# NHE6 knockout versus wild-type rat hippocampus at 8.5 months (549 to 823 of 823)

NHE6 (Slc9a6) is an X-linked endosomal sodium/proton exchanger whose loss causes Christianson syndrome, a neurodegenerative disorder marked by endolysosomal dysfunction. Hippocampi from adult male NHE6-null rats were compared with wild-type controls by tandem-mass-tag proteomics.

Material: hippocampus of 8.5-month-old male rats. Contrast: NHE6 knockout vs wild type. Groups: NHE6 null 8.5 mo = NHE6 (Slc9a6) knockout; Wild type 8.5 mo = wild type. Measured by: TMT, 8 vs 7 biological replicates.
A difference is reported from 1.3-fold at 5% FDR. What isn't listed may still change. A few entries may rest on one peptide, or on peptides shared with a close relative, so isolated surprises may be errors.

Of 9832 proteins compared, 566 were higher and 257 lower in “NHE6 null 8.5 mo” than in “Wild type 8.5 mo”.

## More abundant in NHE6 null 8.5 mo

| Symbol | Protein id | Description | Fold change | Same direction in |
| --- | --- | --- | --- | --- |
| Negr1 | Q9Z0J8 | Neuronal growth regulator 1 | 1.5x | 8/8 |
| Rasal3 | D3ZWW3 | RAS protein activator like 3 | 1.5x | 8/8 |
| Dock8 | F1LPG2 | Dedicator of cytokinesis 8 | 1.5x | 8/8 |
| Itpkb | P42335 | Inositol-trisphosphate 3-kinase B | 1.5x | 8/8 |
| Itprid2 | D3ZLC3 | ITPR interacting domain containing 2 | 1.5x | 8/8 |
| Fbln1 | D3ZQ25 | Fibulin-1 | 1.5x | 8/8 |
| Aadat | Q64602 | Kynurenine/alpha-aminoadipate aminotransferase, mitochondrial | 1.5x | 8/8 |
| Cd99 | B4F7A5 | Cd99 protein | 1.5x | 8/8 |
| Cd48 | P10252 | CD48 antigen | 1.5x | 8/8 |
| Arhgap17 | Q99N37 | Rho GTPase-activating protein 17 | 1.5x | 8/8 |
| Trim67 | D3ZTX1 | Tripartite motif-containing 67 | 1.5x | 8/8 |
| Pcna | P04961 | Proliferating cell nuclear antigen | 1.5x | 8/8 |
| Chrnb2 | P12390 | Neuronal acetylcholine receptor subunit beta-2 | 1.5x | 8/8 |
| C1r | B5DEH7 | Complement C1r subcomponent | 1.5x | 8/8 |
| Dnmt3a | Q1LZ53 | DNA (cytosine-5)-methyltransferase 3A | 1.5x | 8/8 |
| Lmcd1 | Q6AYF2 | LIM and cysteine-rich domains protein 1 | 1.5x | 8/8 |
| Plin4 | M0R7S5 | Perilipin 4 | 1.5x | 8/8 |
| Havcr2 | P0C0K5 | Hepatitis A virus cellular receptor 2 homolog | 1.5x | 8/8 |
| Abcc3 | O88563 | ATP-binding cassette sub-family C member 3 | 1.5x | 8/8 |
| Nrcam | A0A0G2K329 |  | 1.5x | 8/8 |
| Anxa5 | P14668 | Annexin A5 | 1.5x | 8/8 |
| Ugt1a7c | Q6T5E8 |  | 1.5x | 8/8 |
| Tap2 | Q6MGA3 | Antigen peptide transporter 2 | 1.5x | 7/8 |
| Hap1 | P54256 | Huntingtin-associated protein 1 | 1.5x | 8/8 |
| Psap | F7EPE0 |  | 1.5x | 8/8 |
| Was | M0RBE8 | Actin nucleation-promoting factor WAS | 1.5x | 8/8 |
| Fbxw17 | D3Z9G1 | F-box and WD-40 domain protein 17 | 1.5x | 8/8 |
| Hopx | Q78ZR5 | Homeodomain-only protein | 1.5x | 8/8 |
| Ddr1 | Q6MG19 |  | 1.5x | 8/8 |
| Myo1f | D4A7X9 | Myosin IF | 1.5x | 8/8 |
| Slc1a4 | Q76GL9 |  | 1.5x | 8/8 |
| Trim5 | Q6AYT1 | Tripartite motif-containing 5 | 1.5x | 8/8 |
| Gbp5 | F1M9F6 | Guanylate binding protein 5 | 1.5x | 8/8 |
| Npc1 | G3V7K5 | NPC intracellular cholesterol transporter 1 | 1.5x | 8/8 |
| Cck | P01355 | Cholecystokinin | 1.5x | 8/8 |
| Trit1 | D4A175 | tRNA dimethylallyltransferase | 1.5x | 8/8 |
| Pvr | Q5U334 |  | 1.5x | 8/8 |
| Lgals7 | P97590 | Galectin-7 | 1.5x | 8/8 |
| Ahi1 | Q6DTM3 | Jouberin | 1.5x | 8/8 |
| Itpr2 | F1LQR8 | Inositol 1,4,5-trisphosphate receptor | 1.5x | 8/8 |
| Mrc2 | F1LMA7 | C-type mannose receptor 2 | 1.5x | 8/8 |
| Plxnb2 | D3ZQ57 | Plexin B2 | 1.5x | 8/8 |
| Rgs10 | P49806 | Regulator of G-protein signaling 10 | 1.5x | 8/8 |
| Cyp4b1 | P15129 | Cytochrome P450 4B1 | 1.5x | 8/8 |
| Flnb | A0A0G2JXT8 | Filamin B | 1.5x | 8/8 |
| Necap2 | Q6P756 | Adaptin ear-binding coat-associated protein 2 | 1.5x | 8/8 |
| Ampd3 | F1M7Q5 | AMP deaminase | 1.4x | 8/8 |
| Or1m1 | D3ZM97 | Olfactory receptor | 1.4x | 8/8 |
| Sorbs1 | F1M866 | Sorbin and SH3 domain containing 1 | 1.4x | 8/8 |
| Tax1bp3 | A0A1W2Q5Z6 | Tax1-binding protein 3 | 1.4x | 8/8 |
| Slc44a2 | B4F795 | Choline transporter-like protein 2 | 1.4x | 8/8 |
| Dennd3 | D4A2H4 | DENN domain containing 3 | 1.4x | 8/8 |
| Rcn3 | A0A0G2K022 |  | 1.4x | 8/8 |
| Sdc4 | P34901 | Syndecan-4 | 1.4x | 8/8 |
| Apbb1ip | D3ZDZ1 | Amyloid beta A4 precursor protein-binding family B member 1-interacting protein | 1.4x | 8/8 |
| Scarb2 | P27615 | Lysosome membrane protein 2 | 1.4x | 8/8 |
| Pttg1ip | Q6P767 | Pituitary tumor-transforming gene 1 protein-interacting protein | 1.4x | 8/8 |
| Rab13 | P35286 | Ras-related protein Rab-13 | 1.4x | 8/8 |
| Fkbp10 | Q5U2V1 | peptidylprolyl isomerase | 1.4x | 8/8 |
| Tns3 | F1LN91 | Tensin 3 | 1.4x | 8/8 |
| Abcg3l1 | A0A0G2K251 |  | 1.4x | 8/8 |
| Mmrn2 | D4ABX6 | Multimerin-2 | 1.4x | 8/8 |
| Masp1 | A0A0H2UHA1 | MBL associated serine protease 1 | 1.4x | 8/8 |
| Fgf2 | P13109 | Fibroblast growth factor 2 | 1.4x | 8/8 |
| C3 | M0RBF1 | Complement C3 | 1.4x | 8/8 |
| LOC100911857 | M0RC90 |  | 1.4x | 7/8 |
| Cc2d2a | A0A0G2K9D9 | Coiled-coil and C2 domain containing 2A | 1.4x | 8/8 |
| Ehd2 | Q4V8H8 | EH domain-containing protein 2 | 1.4x | 8/8 |
| Gsdmd | A0A096MJ11 | Gasdermin D | 1.4x | 8/8 |
| Slc35f6 | Q5RKH7 | Solute carrier family 35 member F6 | 1.4x | 8/8 |
| Plek2 | D4ACD5 | Pleckstrin-2 | 1.4x | 8/8 |
| Gmfg | Q80T18 | Glia maturation factor gamma | 1.4x | 8/8 |
| Selplg | F6T9E7 | Selectin P ligand | 1.4x | 8/8 |
| Gstt1 | Q01579 | Glutathione S-transferase theta-1 | 1.4x | 8/8 |
| Crip2 | P36201 | Cysteine-rich protein 2 | 1.4x | 8/8 |
| Rorb | F1LQ88 | RAR-related orphan receptor B | 1.4x | 8/8 |
| Emb | O88775 | Embigin | 1.4x | 8/8 |
| B4galt5 | A0A0G2K3K5 | Beta-1,4-galactosyltransferase | 1.4x | 8/8 |
| Rasa4 | D3ZQH9 | RAS p21 protein activator 4 | 1.4x | 8/8 |
| Rln3 | Q8BFS3 | Relaxin-3 | 1.4x | 7/8 |
| Gsn | Q68FP1 | Gelsolin | 1.4x | 8/8 |
| Lzts1 | Q8CFC9 | Leucine zipper putative tumor suppressor 1 | 1.4x | 8/8 |
| Abca1 | F1LNL3 | ATP binding cassette subfamily A member 1 | 1.4x | 8/8 |
| Igfbp5 | P24594 | Insulin-like growth factor-binding protein 5 | 1.4x | 8/8 |
| Tpbg | Q5PQV5 | Trophoblast glycoprotein | 1.4x | 8/8 |
| Ptk7 | D3ZHG3 |  | 1.4x | 8/8 |
| Otx1 | Q63410 | Homeobox protein OTX1 | 1.4x | 8/8 |
| Hexa | Q641X3 | Beta-hexosaminidase subunit alpha | 1.4x | 8/8 |
| Tapbpl | D4A6L1 |  | 1.4x | 8/8 |
| Rhoc | B2RYP0 | Ras homolog gene family, member C | 1.4x | 8/8 |
| Enpp2 | Q64610 | Autotaxin | 1.4x | 8/8 |
| Man2b1 | Q6P762 | Alpha-mannosidase | 1.4x | 8/8 |
| Heatr9 | A0A096MJ97 | HEAT repeat containing 9 | 1.4x | 8/8 |
| Tyrobp | Q6X9T7 | TYRO protein tyrosine kinase-binding protein | 1.4x | 8/8 |
| Zfp36l1 | P17431 | mRNA decay activator protein ZFP36L1 | 1.4x | 8/8 |
| Tgm2 | Q9WVJ6 | Protein-glutamine gamma-glutamyltransferase 2 | 1.4x | 6/8 |
| Amotl1 | F1LZQ6 | Angiomotin-like 1 | 1.4x | 8/8 |
| Efcab14 | D3ZTM7 | EF-hand calcium binding domain 14 | 1.4x | 8/8 |
| Inpp5d | F1M981 | phosphatidylinositol-3,4,5-trisphosphate 5-phosphatase | 1.4x | 8/8 |
| Scara3 | D3ZPA7 | Scavenger receptor class A, member 3 | 1.4x | 8/8 |
| Gbp7 | D3ZV82 | Guanylate binding protein 7 | 1.4x | 8/8 |
| Acvr2a | F1MA24 | Serine/threonine-protein kinase receptor | 1.4x | 8/8 |
| Anxa4 | Q5U362 |  | 1.4x | 8/8 |
| Adss1 | M0R629 | Adenylosuccinate synthetase isozyme 1 | 1.4x | 8/8 |
| Cnih3 | D0Q0Y7 | Protein cornichon homolog 3 | 1.4x | 8/8 |
| Ednrb | P21451 | Endothelin receptor type B | 1.4x | 8/8 |
| Tmem100 | Q569C0 | Transmembrane protein 100 | 1.4x | 8/8 |
| Entpd1 | D4A617 | Ectonucleoside triphosphate diphosphohydrolase 1 | 1.4x | 8/8 |
| Arhgap45 | D4AAI2 | Rho GTPase activating protein 45 | 1.4x | 8/8 |
| Ifih1 | G3V6W5 | Interferon-induced helicase C domain-containing protein 1 | 1.4x | 8/8 |
| Ppp1r18 | G3V629 | RGD1309543 protein | 1.4x | 8/8 |
| Lcn2 | P30152 | Neutrophil gelatinase-associated lipocalin | 1.4x | 8/8 |
| Dtx3l | D3Z8X6 | E3 ubiquitin-protein ligase | 1.4x | 8/8 |
| Sntb2 | D3ZMX6 | Beta-2-syntrophin | 1.4x | 8/8 |
| Trim47 | D3ZA22 | E3 ubiquitin-protein ligase TRIM47 | 1.4x | 8/8 |
| C2cd4c | D3ZLU0 |  | 1.4x | 8/8 |
| Cavin3 | Q9Z1H9 | Caveolae-associated protein 3 | 1.4x | 8/8 |
| Rorc | A0A0G2QC01 | RAR-related orphan receptor C | 1.4x | 8/8 |
| Elmo3 | Q499U2 | Engulfment and cell motility protein 3 | 1.4x | 8/8 |
| Nhsl3 | D3ZQK5 | NHS like 3 | 1.4x | 8/8 |
| Rnf114 | Q6J2U6 | E3 ubiquitin-protein ligase RNF114 | 1.4x | 8/8 |
| Rab3b | Q63941 | Ras-related protein Rab-3B | 1.4x | 8/8 |
| Cpne3 | D3ZLA3 | Copine 3 | 1.4x | 8/8 |
| Vwa5al1 | D4A1U8 | von Willebrand factor A domain-containing protein 5A | 1.4x | 7/8 |
| Prkg2 | Q64595 | cGMP-dependent protein kinase 2 | 1.4x | 8/8 |
| Ret | G3V9H8 | Proto-oncogene tyrosine-protein kinase receptor Ret | 1.4x | 8/8 |
| Vamp8 | Q9WUF4 | Vesicle-associated membrane protein 8 | 1.4x | 8/8 |
| Uap1l1 | B5DEH4 | UDP-N-acetylhexosamine pyrophosphorylase-like protein 1 | 1.4x | 8/8 |
| Cnn2 | D3ZRX9 | Calponin | 1.4x | 8/8 |
| Mthfs | Q5M9F6 |  | 1.4x | 8/8 |
| Pltp | E9PSP1 | Phospholipid transfer protein | 1.4x | 8/8 |
| Gimap1 | Q3LF76 | GTPase, IMAP family member 1 | 1.4x | 8/8 |
| Wasf2 | A0A0G2K5T9 |  | 1.4x | 8/8 |
| Megf10 | F1MAP4 | Multiple epidermal growth factor-like domains protein 10 | 1.4x | 8/8 |
| Adgra1 | A0A0G2K4I3 | Adhesion G protein-coupled receptor A1 | 1.4x | 8/8 |
| Serpinh1 | Q5RJR9 |  | 1.4x | 8/8 |
| Tppp3 | Q5PPN5 | Tubulin polymerization-promoting protein family member 3 | 1.4x | 8/8 |
| Gja1 | P08050 | Gap junction alpha-1 protein | 1.4x | 8/8 |
| Spint2 | G3V8S0 | Kunitz-type protease inhibitor 2 | 1.4x | 8/8 |
| Fkbp7 | D3Z9M5 |  | 1.4x | 8/8 |
| Wnt7b | A0A0G2K3B7 | Protein Wnt | 1.4x | 8/8 |
| Ston1 | F1MAC6 | Stonin-1 | 1.4x | 8/8 |
| Pstpip1 | B0BNK4 | Proline-serine-threonine phosphatase-interacting protein 1 | 1.4x | 8/8 |
| Magt1 | A0A0G2K5G6 | Dolichyl-diphosphooligosaccharide--protein glycosyltransferase subunit MAGT1 | 1.4x | 8/8 |
| Irf5 | D3ZPU1 | Interferon regulatory factor 5 | 1.4x | 8/8 |
| Ttyh2 | D4A4P8 | Protein tweety homolog | 1.4x | 8/8 |
| Pag1 | A0A0G2K0M5 |  | 1.4x | 8/8 |
| Ncf2 | A7E3N2 | Neutrophil cytosol factor 2 | 1.4x | 8/8 |
| Sgpl1 | Q8CHN6 | Sphingosine-1-phosphate lyase 1 | 1.4x | 8/8 |
| Tbxas1 | P49430 | Thromboxane-A synthase | 1.4x | 8/8 |
| Arhgap24 | A0A0G2K2E5 | Rho GTPase-activating protein 24 | 1.4x | 8/8 |
| Lypd6 | D3ZTT2 | Ly6/PLAUR domain-containing protein 6 | 1.4x | 7/8 |
| Spock1 | F1M6V6 | Sparc/osteonectin, cwcv and kazal like domains proteoglycan 1 | 1.4x | 8/8 |
| Idh1 | P41562 | Isocitrate dehydrogenase [NADP] cytoplasmic | 1.4x | 8/8 |
| Echdc3 | Q3MIE0 | Enoyl-CoA hydratase domain-containing protein 3, mitochondrial | 1.4x | 8/8 |
| Trip10 | P97531 | Cdc42-interacting protein 4 | 1.4x | 8/8 |
| Aida | B1WBV1 | Axin interactor, dorsalization-associated protein | 1.4x | 8/8 |
| Dbi | P11030 | Acyl-CoA-binding protein | 1.4x | 8/8 |
| Casp1 | F1LQZ4 | Caspase 1 | 1.4x | 8/8 |
| Cenpc | E9PSW8 | Centromere protein C | 1.4x | 8/8 |
| Sipa1 | E9PSX8 | Signal-induced proliferation-associated protein 1 | 1.4x | 8/8 |
| Dpp10 | Q6Q629 | Inactive dipeptidyl peptidase 10 | 1.4x | 8/8 |
| Hist2h3c2 | D3ZJ08 |  | 1.4x | 8/8 |
| Lpxn | Q5M852 | Leupaxin | 1.4x | 8/8 |
| Kcnt1 | Q9Z258 | Potassium channel subfamily T member 1 | 1.4x | 8/8 |
| Fchsd1 | D4AD36 | F-BAR and double SH3 domains protein 1 | 1.4x | 8/8 |
| Paics | P51583 | Bifunctional phosphoribosylaminoimidazole carboxylase/phosphoribosylaminoimidazole succinocarboxamide synthetase | 1.4x | 8/8 |
| Efnb3 | G3V7D4 | Ephrin-B3 | 1.4x | 7/8 |
| Dnah2 | A0A0G2JYL5 | Dynein axonemal heavy chain 2 | 1.4x | 8/8 |
| Syk | D3ZH44 | Tyrosine-protein kinase | 1.4x | 8/8 |
| Tcaf2 | D3ZEW3 |  | 1.4x | 8/8 |
| Ifi35 | Q5M849 |  | 1.4x | 8/8 |
| Hpcal1 | P62749 | Hippocalcin-like protein 1 | 1.3x | 7/8 |
| Stx3 | Q08849 | Syntaxin-3 | 1.3x | 8/8 |
| Stat2 | Q5XI26 | Signal transducer and activator of transcription | 1.3x | 8/8 |
| Prorsd1 | B2RZA5 |  | 1.3x | 8/8 |
| Itgb4 | F1LSD3 | Integrin beta | 1.3x | 8/8 |
| Bdh2 | D4A1J4 | Dehydrogenase/reductase SDR family member 6 | 1.3x | 8/8 |
| Sting1 | F1M391 | Stimulator of interferon genes protein | 1.3x | 8/8 |
| Plcg2 | P24135 | 1-phosphatidylinositol 4,5-bisphosphate phosphodiesterase gamma-2 | 1.3x | 8/8 |
| Stmn4 | P63043 | Stathmin-4 | 1.3x | 8/8 |
| Hspa2 | P14659 | Heat shock-related 70 kDa protein 2 | 1.3x | 8/8 |
| Fzd2 | Q08464 | Frizzled-2 | 1.3x | 8/8 |
| Casp6 | O35397 | Caspase-6 | 1.3x | 8/8 |
| Rps6ka2 | F1M7N7 | Ribosomal protein S6 kinase | 1.3x | 8/8 |
| Sbds | Q5RK30 | Ribosome maturation protein SBDS | 1.3x | 8/8 |
| Fam81a | D4A7T8 | Protein FAM81A | 1.3x | 7/8 |
| Irak3 | B2RYC8 | Interleukin-1 receptor-associated kinase 3 | 1.3x | 8/8 |
| Pald1 | D3ZCT5 | Paladin | 1.3x | 8/8 |
| Tmbim6 | P55062 | Bax inhibitor 1 | 1.3x | 8/8 |
| Cgnl1 | D4A3V5 | Cingulin-like 1 | 1.3x | 8/8 |
| Cacna1g | A0A0G2K1Q5 | Calcium voltage-gated channel subunit alpha1 G | 1.3x | 7/8 |
| Bcl2 | P49950 | Apoptosis regulator Bcl-2 | 1.3x | 8/8 |
| Soat1 | G3V6J2 | O-acyltransferase | 1.3x | 8/8 |
| Nppc | P55207 | C-type natriuretic peptide | 1.3x | 8/8 |
| Nid1 | F1LM84 | Nidogen 1 | 1.3x | 8/8 |
| Rlc-a | P13832 | Myosin regulatory light chain RLC-A | 1.3x | 8/8 |
| Aifm2 | D4AA14 | Ferroptosis suppressor protein 1 | 1.3x | 8/8 |
| Elovl1 | Q5U2Z8 | Elongation of very long chain fatty acids protein 1 | 1.3x | 8/8 |
| Dennd2c | D3ZX30 | DENN domain containing 2C | 1.3x | 8/8 |
| Slc25a13 | F1LZW6 | Electrogenic aspartate/glutamate antiporter SLC25A13, mitochondrial | 1.3x | 8/8 |
| Slc3a2 | A0A0H2UHQ0 | Amino acid transporter heavy chain SLC3A2 | 1.3x | 8/8 |
| Nos1 | D3ZEW7 | Nitric oxide synthase 1 | 1.3x | 8/8 |
| Irf9 | G3V8J4 |  | 1.3x | 8/8 |
| Ddah1 | O08557 | N(G),N(G)-dimethylarginine dimethylaminohydrolase 1 | 1.3x | 8/8 |
| Sdc3 | G3V9B7 | Syndecan | 1.3x | 8/8 |
| Hsd17b4 | P97852 | Peroxisomal multifunctional enzyme type 2 | 1.3x | 8/8 |
| Mak | P20793 | Serine/threonine-protein kinase MAK | 1.3x | 8/8 |
| Moxd1 | G3V9S5 | Monooxygenase, DBH-like 1 | 1.3x | 8/8 |
| Pcdhgb6 | D4ACU3 |  | 1.3x | 8/8 |
| Slc12a9 | Q66HR0 | Solute carrier family 12 member 9 | 1.3x | 8/8 |
| Pank3 | D3ZUQ7 | Pantothenate kinase 3 | 1.3x | 8/8 |
| Vsir | G3V9P3 | V-set immunoregulatory receptor | 1.3x | 8/8 |
| Nxn | D4A0M2 | Nucleoredoxin | 1.3x | 8/8 |
| Farp1 | F1LYQ8 | FERM, ARHGEF and pleckstrin domain-containing protein 1 | 1.3x | 8/8 |
| Itga6 | G3V667 | Integrin subunit alpha 6 | 1.3x | 8/8 |
| Trim65 | D3ZY16 | E3 ubiquitin-protein ligase TRIM65 | 1.3x | 8/8 |
| Pyroxd2 | Q68FT3 | Pyridine nucleotide-disulfide oxidoreductase domain-containing protein 2 | 1.3x | 8/8 |
| Sesn3 | D4A469 | Sestrin 3 | 1.3x | 8/8 |
| Fnbp1l | Q2HWF0 | Formin-binding protein 1-like | 1.3x | 8/8 |
| Cav2 | A0A0A0MXU8 | Caveolin | 1.3x | 8/8 |
| Adam17 | Q9Z1K9 | Disintegrin and metalloproteinase domain-containing protein 17 | 1.3x | 8/8 |
| Myo9b | Q63358 | Unconventional myosin-IXb | 1.3x | 8/8 |
| Spint1 | Q4V8Q2 | Kunitz-type protease inhibitor 1 | 1.3x | 7/8 |
| Sec23b | D3ZCT7 | Protein transport protein SEC23 | 1.3x | 8/8 |
| Scamp2 | Q5U2U4 | Secretory carrier-associated membrane protein | 1.3x | 8/8 |
| Pgghg | D3ZY02 | Protein-glucosylgalactosylhydroxylysine glucosidase | 1.3x | 8/8 |
| P2ry12 | Q9EPX4 | P2Y purinoceptor 12 | 1.3x | 8/8 |
| Cobl | D3ZUI5 | Protein cordon-bleu | 1.3x | 8/8 |
| Cfap44 | D3ZXR2 | Cilia- and flagella-associated protein 44 | 1.3x | 8/8 |
| Ybx1 | Q3ZAV2 | Y box binding protein 1 | 1.3x | 8/8 |
| Slc7a11 | D4ADU2 |  | 1.3x | 8/8 |
| Chrna4 | P09483 | Neuronal acetylcholine receptor subunit alpha-4 | 1.3x | 8/8 |
| Oplah | P97608 | 5-oxoprolinase | 1.3x | 8/8 |
| Nek6 | P59895 | Serine/threonine-protein kinase Nek6 | 1.3x | 8/8 |
| Me2 | D3ZJH9 | Malic enzyme | 1.3x | 8/8 |
| Sh2b2 | Q9Z200 | SH2B adapter protein 2 | 1.3x | 8/8 |
| Cav1 | P41350 | Caveolin-1 | 1.3x | 8/8 |
| Ldhd | A0A0G2K1W9 | Probable D-lactate dehydrogenase, mitochondrial | 1.3x | 8/8 |
| Dnajc1 | F1LVX1 | DnaJ homolog subfamily C member 1 | 1.3x | 8/8 |
| Rab7b | D4A7A8 | Ras-related protein Rab-7b | 1.3x | 8/8 |
| Tln1 | G3V852 | Talin 1 | 1.3x | 8/8 |
| Nnmt | D4A605 |  | 1.3x | 8/8 |
| Pkml1 | M0RD14 | Pyruvate kinase | 1.3x | 8/8 |
| Cyp4v2 | A2RRT9 | Cytochrome P450 4V2 | 1.3x | 8/8 |
| Arhgap22 | A0A0G2JTT7 | Rho GTPase activating protein 22 | 1.3x | 8/8 |
| Arpp21 | Q5FVI0 |  | 1.3x | 8/8 |
| Etv6 | Q3KRD1 | Transcription factor ETV6 | 1.3x | 8/8 |
| Gsta4 | P14942 | Glutathione S-transferase alpha-4 | 1.3x | 8/8 |
| Rrbp1 | F1M853 | Ribosome-binding protein 1 | 1.3x | 8/8 |
| Tmem59 | D3ZTP3 | Transmembrane protein 59 | 1.3x | 8/8 |
| Slc22a4 | Q9R141 | Solute carrier family 22 member 4 | 1.3x | 8/8 |
| Mcl1 | Q9Z1P3 | Induced myeloid leukemia cell differentiation protein Mcl-1 homolog | 1.3x | 8/8 |
| Col4a6 | A0A0G2K601 | Collagen type IV alpha 6 chain | 1.3x | 8/8 |
| Itgb1 | A0A0G2JSK5 | Integrin beta | 1.3x | 8/8 |
| Ptbp3 | A0A0G2JV54 | Polypyrimidine tract binding protein 3 | 1.3x | 8/8 |
| Sult2b1 | Q29YR5 | Sulfotransferase 2B1 | 1.3x | 8/8 |
| Herc6 | F1LPM8 | HECT and RLD domain containing E3 ubiquitin protein ligase family member 6 | 1.3x | 8/8 |
| Creg1 | B2GUX7 | Cellular repressor of E1A-stimulated genes 1 | 1.3x | 8/8 |
| Lrrc24 | A0JPN8 | Leucine-rich repeat-containing protein 24 | 1.3x | 8/8 |
| Psat1 | A0A0G2K931 | Phosphoserine aminotransferase | 1.3x | 8/8 |
| Nenf | Q6IUR5 | Neudesin | 1.3x | 8/8 |
| Serpinb1a | Q4G075 | Leukocyte elastase inhibitor A | 1.3x | 8/8 |
| Niban2 | B4F7E8 | Protein Niban 2 | 1.3x | 8/8 |
| Zfp593 | B2GV37 | Zinc finger protein 593 | 1.3x | 8/8 |
| Cavin1 | G3V8L9 | Caveolae associated protein 1 | 1.3x | 8/8 |
| S100a1 | P35467 | Protein S100-A1 | 1.3x | 8/8 |
| Olfm2 | Q568Y7 | Noelin-2 | 1.3x | 7/8 |
| Parp12 | D4A3V3 | Protein mono-ADP-ribosyltransferase PARP12 | 1.3x | 8/8 |
| Tmod3 | Q6AXW2 |  | 1.3x | 8/8 |
| Cdh13 | Q8R490 | Cadherin-13 | 1.3x | 8/8 |
| Ccn3 | Q9QZQ5 | CCN family member 3 | 1.3x | 8/8 |
| Xdh | F1LQS6 | Xanthine dehydrogenase/oxidase | 1.3x | 8/8 |
| Tmem43 | Q5XIP9 | Transmembrane protein 43 | 1.3x | 8/8 |
| Suclg2 | F1LPV8 | Succinate--CoA ligase [GDP-forming] subunit beta, mitochondrial | 1.3x | 8/8 |